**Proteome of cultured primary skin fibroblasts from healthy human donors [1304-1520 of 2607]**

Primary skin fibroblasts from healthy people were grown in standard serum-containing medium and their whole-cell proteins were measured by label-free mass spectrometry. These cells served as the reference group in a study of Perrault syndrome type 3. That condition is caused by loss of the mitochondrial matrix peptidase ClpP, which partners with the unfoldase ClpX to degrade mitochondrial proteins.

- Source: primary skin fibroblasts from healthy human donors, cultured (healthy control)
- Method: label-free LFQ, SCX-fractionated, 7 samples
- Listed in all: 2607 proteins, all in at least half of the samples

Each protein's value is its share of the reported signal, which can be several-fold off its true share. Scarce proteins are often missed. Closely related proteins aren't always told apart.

| gene name | protein | abundance (ppm) | detected in |
| --- | --- | --- | --- |
| UBA3 | NEDD8-activating enzyme E1 catalytic subunit | 84 | 7/7 |
| AKR7A2/AKR7L | Aflatoxin B1 aldehyde reductase member 2 | 84 | 7/7 |
| GTF2I | General transcription factor II-I | 84 | 7/7 |
| B2M | Beta-2-microglobulin | 84 | 7/7 |
| PPP6R3 | Serine/threonine-protein phosphatase 6 regulatory subunit 3 | 84 | 7/7 |
| ELMO2 | Engulfment and cell motility protein 2 | 84 | 7/7 |
| POFUT2 | GDP-fucose protein O-fucosyltransferase 2 | 83 | 7/7 |
| SKIC2 | Superkiller complex protein 2 | 83 | 7/7 |
| RBBP4 | Histone-binding protein RBBP4 | 83 | 7/7 |
| NOMO2/NOMO3 | BOS complex subunit NOMO2 | 83 | 7/7 |
| UBXN4 | UBX domain-containing protein 4 | 83 | 7/7 |
| MAP7D1 | MAP7 domain-containing protein 1 | 83 | 7/7 |
| TUBA4A | Tubulin alpha-4A chain | 82 | 7/7 |
| NDUFS3 | NADH dehydrogenase [ubiquinone] iron-sulfur protein 3, mitochondrial | 82 | 7/7 |
| KCTD12 | BTB/POZ domain-containing protein KCTD12 | 82 | 7/7 |
| SYNE1 | Nesprin-1 | 82 | 7/7 |
| RNF213 | E3 ubiquitin-protein ligase RNF213 | 82 | 7/7 |
| NUCB2 | Nucleobindin-2 | 82 | 7/7 |
| DCN | Decorin | 82 | 7/7 |
| ZPR1 | Zinc finger protein ZPR1 | 82 | 7/7 |
| ALDH16A1 | Aldehyde dehydrogenase family 16 member A1 | 82 | 7/7 |
| STIM1 | Stromal interaction molecule 1 | 82 | 7/7 |
| ARIH1 | E3 ubiquitin-protein ligase ARIH1 | 82 | 7/7 |
| MCM2 | DNA replication licensing factor MCM2 | 81 | 7/7 |
| LTV1 | Protein LTV1 homolog | 81 | 7/7 |
| PACS1 | Phosphofurin acidic cluster sorting protein 1 | 81 | 7/7 |
| RAP2B | Ras-related protein Rap-2b | 81 | 7/7 |
| NUCB1 | Nucleobindin-1 | 81 | 7/7 |
| POLR2H | DNA-directed RNA polymerases I, II, and III subunit RPABC3 | 81 | 7/7 |
| EPN1 | Epsin-1 | 81 | 7/7 |
| NUCKS1 | Nuclear ubiquitous casein and cyclin-dependent kinase substrate 1 | 81 | 7/7 |
| PTPN14 | Tyrosine-protein phosphatase non-receptor type 14 | 81 | 7/7 |
| ARHGAP18 | Rho GTPase-activating protein 18 | 81 | 7/7 |
| DIAPH2 | Protein diaphanous homolog 2 | 81 | 7/7 |
| CNOT3 | CCR4-NOT transcription complex subunit 3 | 81 | 7/7 |
| USP15 | Ubiquitin carboxyl-terminal hydrolase 15 | 80 | 7/7 |
| EXOC3 | Exocyst complex component 3 | 80 | 7/7 |
| GTF2F1 | General transcription factor IIF subunit 1 | 80 | 7/7 |
| SH3PXD2B | SH3 and PX domain-containing protein 2B | 80 | 7/7 |
| CTTNBP2NL | CTTNBP2 N-terminal-like protein | 80 | 7/7 |
| SNX27 | Sorting nexin-27 | 80 | 7/7 |
| ARFGAP2 | ADP-ribosylation factor GTPase-activating protein 2 | 79 | 7/7 |
| ACTR1B | Beta-centractin | 79 | 7/7 |
| AGTRAP | Type-1 angiotensin II receptor-associated protein | 79 | 7/7 |
| RCN2 | Reticulocalbin-2 | 79 | 7/7 |
| ITGA4 | Integrin alpha-4 | 79 | 7/7 |
| SQOR | Sulfide:quinone oxidoreductase, mitochondrial | 79 | 7/7 |
| BZW1 | eIF5-mimic protein 2 | 79 | 6/7 |
| EPS8 | Epidermal growth factor receptor kinase substrate 8 | 79 | 7/7 |
| SUN2 | SUN domain-containing protein 2 | 79 | 7/7 |
| FRMD6 | FERM domain-containing protein 6 | 79 | 7/7 |
| THRAP3 | Thyroid hormone receptor-associated protein 3 | 79 | 7/7 |
| UNC45A | Protein unc-45 homolog A | 79 | 7/7 |
| CTBP1 | C-terminal-binding protein 1 | 79 | 7/7 |
| LBR | Delta(14)-sterol reductase LBR | 78 | 7/7 |
| COL5A2 | Collagen alpha-2(V) chain | 78 | 7/7 |
| PFDN4 | Prefoldin subunit 4 | 78 | 7/7 |
| NRDC | Nardilysin | 78 | 7/7 |
| MID1 | E3 ubiquitin-protein ligase Midline-1 | 78 | 7/7 |
| GPX7 | Glutathione peroxidase 7 | 78 | 4/7 |
| RDH11 | Retinol dehydrogenase 11 | 78 | 7/7 |
| ABCF2 | ATP-binding cassette sub-family F member 2 | 78 | 7/7 |
| HNRNPH3 | Heterogeneous nuclear ribonucleoprotein H3 | 78 | 7/7 |
| CHORDC1 | Cysteine and histidine-rich domain-containing protein 1 | 78 | 7/7 |
| TP53I3 | Quinone oxidoreductase PIG3 | 78 | 7/7 |
| CNOT1 | CCR4-NOT transcription complex subunit 1 | 78 | 7/7 |
| PSMD9 | 26S proteasome non-ATPase regulatory subunit 9 | 77 | 7/7 |
| CBX3 | Chromobox protein homolog 3 | 77 | 7/7 |
| NQO2 | Ribosyldihydronicotinamide dehydrogenase [quinone] | 77 | 7/7 |
| SERPINE1 | Plasminogen activator inhibitor 1 | 77 | 6/7 |
| PGP | Glycerol-3-phosphate phosphatase | 77 | 6/7 |
| ITGB5 | Integrin beta-5 | 76 | 7/7 |
| TIPRL | TIP41-like protein | 76 | 7/7 |
| COPS5 | COP9 signalosome complex subunit 5 | 76 | 7/7 |
| CASK | Peripheral plasma membrane protein CASK | 76 | 7/7 |
| PPME1 | Protein phosphatase methylesterase 1 | 76 | 7/7 |
| HINT2 | Adenosine 5'-monophosphoramidase HINT2 | 76 | 7/7 |
| NECAP2 | Adaptin ear-binding coat-associated protein 2 | 76 | 7/7 |
| MTCH2 | Mitochondrial carrier homolog 2 | 75 | 7/7 |
| STK38 | Serine/threonine-protein kinase 38 | 75 | 7/7 |
| DEK | Protein DEK | 75 | 7/7 |
| OGFR | Opioid growth factor receptor | 75 | 7/7 |
| PXDN | Peroxidasin homolog | 75 | 7/7 |
| SPATS2L | SPATS2-like protein | 75 | 7/7 |
| CDC42BPB | Serine/threonine-protein kinase MRCK beta | 75 | 7/7 |
| CUL1 | Cullin-1 | 75 | 7/7 |
| STXBP5 | Syntaxin-binding protein 5 | 75 | 7/7 |
| ZNF207 | BUB3-interacting and GLEBS motif-containing protein ZNF207 | 75 | 7/7 |
| YIPF5 | Protein YIPF5 | 75 | 7/7 |
| SARNP | SAP domain-containing ribonucleoprotein | 75 | 7/7 |
| SH3D19 | SH3 domain-containing protein 19 | 75 | 7/7 |
| NPM3 | Nucleoplasmin-3 | 74 | 7/7 |
| AP2S1 | AP-2 complex subunit sigma | 74 | 7/7 |
| LAMB2 | Laminin subunit beta-2 | 74 | 7/7 |
| CDC42EP4 | Cdc42 effector protein 4 | 74 | 7/7 |
| CLPX | ATP-dependent clpX-like chaperone, mitochondrial | 74 | 7/7 |
| ROCK1 | Rho-associated protein kinase 1 | 74 | 7/7 |
| STX7 | Syntaxin-7 | 74 | 7/7 |
| SORD | Sorbitol dehydrogenase | 73 | 7/7 |
| ERGIC2 | Endoplasmic reticulum-Golgi intermediate compartment protein 2 | 73 | 7/7 |
| SAMM50 | Sorting and assembly machinery component 50 homolog | 73 | 7/7 |
| PNPLA6 | Patatin-like phospholipase domain-containing protein 6 | 73 | 7/7 |
| PDXDC1 | Pyridoxal-dependent decarboxylase domain-containing protein 1 | 73 | 7/7 |
| PLXNB2 | Plexin-B2 | 72 | 7/7 |
| OGA | Protein O-GlcNAcase | 72 | 7/7 |
| ACTL6A | Actin-like protein 6A | 72 | 7/7 |
| SNRNP70 | U1 small nuclear ribonucleoprotein 70 kDa | 72 | 7/7 |
| PRKG1 | cGMP-dependent protein kinase 1 | 72 | 7/7 |
| DCPS | m7GpppX diphosphatase | 72 | 7/7 |
| ANKMY2 | Ankyrin repeat and MYND domain-containing protein 2 | 71 | 7/7 |
| PLEKHO2 | Pleckstrin homology domain-containing family O member 2 | 71 | 7/7 |
| ALDH3A2 | Aldehyde dehydrogenase family 3 member A2 | 71 | 7/7 |
| PDLIM4 | PDZ and LIM domain protein 4 | 71 | 7/7 |
| TUBG1/TUBG2 | Tubulin gamma-1 chain | 71 | 7/7 |
| ARSB | Arylsulfatase B | 71 | 6/7 |
| GDI1 | Rab GDP dissociation inhibitor alpha | 71 | 7/7 |
| ABCC1 | Multidrug resistance-associated protein 1 | 71 | 7/7 |
| NUP214 | Nuclear pore complex protein Nup214 | 71 | 7/7 |
| APPL1 | DCC-interacting protein 13-alpha | 71 | 7/7 |
| PRPSAP1 | Phosphoribosyl pyrophosphate synthase-associated protein 1 | 71 | 7/7 |
| TBC1D5 | TBC1 domain family member 5 | 71 | 7/7 |
| STXBP1 | Syntaxin-binding protein 1 | 70 | 7/7 |
| PPID | Peptidyl-prolyl cis-trans isomerase D | 70 | 7/7 |
| IRGQ | Immunity-related GTPase family Q protein | 70 | 7/7 |
| ABCF3 | ATP-binding cassette sub-family F member 3 | 70 | 7/7 |
| SCYL2 | SCY1-like protein 2 | 70 | 7/7 |
| SHOC2 | Leucine-rich repeat protein SHOC-2 | 70 | 7/7 |
| EFHD2 | EF-hand domain-containing protein D2 | 70 | 7/7 |
| CCDC50 | Coiled-coil domain-containing protein 50 | 70 | 7/7 |
| ACSL1 | Long-chain-fatty-acid--CoA ligase 1 | 70 | 7/7 |
| LAMTOR2 | Ragulator complex protein LAMTOR2 | 70 | 7/7 |
| SGTA | Small glutamine-rich tetratricopeptide repeat-containing protein alpha | 70 | 7/7 |
| EIF4G3 | Eukaryotic translation initiation factor 4 gamma 3 | 69 | 7/7 |
| RBFOX2/RBFOX1 | RNA binding protein fox-1 homolog 2 | 69 | 7/7 |
| AGK | Acylglycerol kinase, mitochondrial | 69 | 6/7 |
| HNRNPH1 | Heterogeneous nuclear ribonucleoprotein H | 69 | 7/7 |
| RAB3GAP2 | Rab3 GTPase-activating protein non-catalytic subunit | 69 | 7/7 |
| PTCD3 | Small ribosomal subunit protein mS39 | 69 | 7/7 |
| SLC25A22/SLC25A18 | Mitochondrial glutamate carrier 1 | 69 | 7/7 |
| TRIOBP | TRIO and F-actin-binding protein | 69 | 7/7 |
| CDC42EP1 | Cdc42 effector protein 1 | 69 | 7/7 |
| WASL | Actin nucleation-promoting factor WASL | 69 | 7/7 |
| RMDN3 | Regulator of microtubule dynamics protein 3 | 69 | 7/7 |
| FLOT1 | Flotillin-1 | 69 | 7/7 |
| STRN4 | Striatin-4 | 69 | 7/7 |
| THUMPD1 | THUMP domain-containing protein 1 | 69 | 7/7 |
| ERBIN | Erbin | 68 | 7/7 |
| RELCH | RAB11-binding protein RELCH | 68 | 7/7 |
| SPR | Sepiapterin reductase | 68 | 7/7 |
| HMBS | Porphobilinogen deaminase | 68 | 7/7 |
| USP47 | Ubiquitin carboxyl-terminal hydrolase 47 | 68 | 7/7 |
| RAI14 | Ankycorbin | 68 | 7/7 |
| PDGFRA | Platelet-derived growth factor receptor alpha | 68 | 7/7 |
| GLB1 | Beta-galactosidase | 67 | 7/7 |
| ECHDC1 | Ethylmalonyl-CoA decarboxylase | 67 | 7/7 |
| NAPA | Alpha-soluble NSF attachment protein | 67 | 7/7 |
| NSUN2 | RNA cytosine C(5)-methyltransferase NSUN2 | 67 | 7/7 |
| SF3B3 | Splicing factor 3B subunit 3 | 67 | 7/7 |
| TBCE | Tubulin-specific chaperone E | 67 | 7/7 |
| UBXN1 | UBX domain-containing protein 1 | 67 | 6/7 |
| OXCT1 | Succinyl-CoA:3-ketoacid coenzyme A transferase 1, mitochondrial | 67 | 7/7 |
| CAVIN2 | Caveolae-associated protein 2 | 67 | 7/7 |
| EPS8L2 | Epidermal growth factor receptor kinase substrate 8-like protein 2 | 67 | 7/7 |
| BTF3L4 | Transcription factor BTF3 homolog 4 | 67 | 7/7 |
| PPP2R5E | Serine/threonine-protein phosphatase 2A 56 kDa regulatory subunit epsilon isoform | 67 | 7/7 |
| RO60 | RNA-binding protein RO60 | 67 | 7/7 |
| FAM3C | Protein FAM3C | 67 | 7/7 |
| EPS15L1 | Epidermal growth factor receptor substrate 15-like 1 | 67 | 7/7 |
| RAB8A | Ras-related protein Rab-8A | 67 | 7/7 |
| LSM14A | Protein LSM14 homolog A | 67 | 7/7 |
| EHBP1L1 | EH domain-binding protein 1-like protein 1 | 66 | 7/7 |
| TXLNA | Alpha-taxilin | 66 | 7/7 |
| DYNC2H1 | Cytoplasmic dynein 2 heavy chain 1 | 66 | 7/7 |
| STK39 | STE20/SPS1-related proline-alanine-rich protein kinase | 66 | 7/7 |
| PTPN23 | Tyrosine-protein phosphatase non-receptor type 23 | 66 | 7/7 |
| USP24 | Ubiquitin carboxyl-terminal hydrolase 24 | 66 | 7/7 |
| CHCHD2/CHCHD2P9 | Coiled-coil-helix-coiled-coil-helix domain-containing protein 2 | 66 | 7/7 |
| CLIP2 | CAP-Gly domain-containing linker protein 2 | 66 | 7/7 |
| PPA1 | Inorganic pyrophosphatase | 66 | 7/7 |
| RIC8A | Chaperone Ric-8A | 66 | 7/7 |
| VPS18 | Vacuolar protein sorting-associated protein 18 homolog | 66 | 7/7 |
| NCK1 | SH2/SH3 adapter protein NCK1 | 66 | 7/7 |
| ARHGAP17 | Rho GTPase-activating protein 17 | 66 | 7/7 |
| MCCC2 | Methylcrotonoyl-CoA carboxylase beta chain, mitochondrial | 66 | 7/7 |
| MAPK14 | Mitogen-activated protein kinase 14 | 66 | 6/7 |
| SH3BP4 | SH3 domain-binding protein 4 | 66 | 7/7 |
| ELP2 | Elongator complex protein 2 | 65 | 7/7 |
| FKBP8 | Peptidyl-prolyl cis-trans isomerase FKBP8 | 65 | 7/7 |
| VPS13C | Intermembrane lipid transfer protein VPS13C | 65 | 7/7 |
| FAH | Fumarylacetoacetase | 65 | 6/7 |
| NT5C2 | Cytosolic purine 5'-nucleotidase | 65 | 7/7 |
| BIN1 | Myc box-dependent-interacting protein 1 | 65 | 7/7 |
| SMC2 | Structural maintenance of chromosomes protein 2 | 65 | 7/7 |
| IST1 | IST1 homolog | 65 | 7/7 |
| REXO2 | Oligoribonuclease, mitochondrial | 64 | 7/7 |
| TCEA1 | Transcription elongation factor A protein 1 | 64 | 7/7 |
| PSMD6 | 26S proteasome non-ATPase regulatory subunit 6 | 64 | 7/7 |
| TAB1 | TGF-beta-activated kinase 1 and MAP3K7-binding protein 1 | 64 | 7/7 |
| DYNC1LI1 | Cytoplasmic dynein 1 light intermediate chain 1 | 64 | 7/7 |
| NSDHL | Sterol-4-alpha-carboxylate 3-dehydrogenase, decarboxylating | 64 | 7/7 |
| RAB3GAP1 | Rab3 GTPase-activating protein catalytic subunit | 64 | 7/7 |
| EMD | Emerin | 64 | 7/7 |
| TRIP13 | Pachytene checkpoint protein 2 homolog | 64 | 7/7 |
| HS1BP3 | HCLS1-binding protein 3 | 64 | 7/7 |
| API5 | Apoptosis inhibitor 5 | 64 | 7/7 |
| SLC25A13 | Electrogenic aspartate/glutamate antiporter SLC25A13, mitochondrial | 64 | 7/7 |
| DRG1 | Developmentally-regulated GTP-binding protein 1 | 64 | 7/7 |
| IFT27 | Intraflagellar transport protein 27 homolog | 64 | 7/7 |
| BABAM1 | BRISC and BRCA1-A complex member 1 | 63 | 6/7 |
| ASAP1 | Arf-GAP with SH3 domain, ANK repeat and PH domain-containing protein 1 | 63 | 7/7 |
| CKB | Creatine kinase B-type | 63 | 7/7 |
| NEXN | Nexilin | 63 | 6/7 |
| PPP3CB | Serine/threonine-protein phosphatase 2B catalytic subunit beta isoform | 63 | 7/7 |
| SYNJ2BP | Synaptojanin-2-binding protein | 63 | 7/7 |
| MCM6 | DNA replication licensing factor MCM6 | 63 | 7/7 |
| NHERF1 | Na(+)/H(+) exchange regulatory cofactor NHE-RF1 | 63 | 7/7 |
| STX5 | Syntaxin-5 | 63 | 7/7 |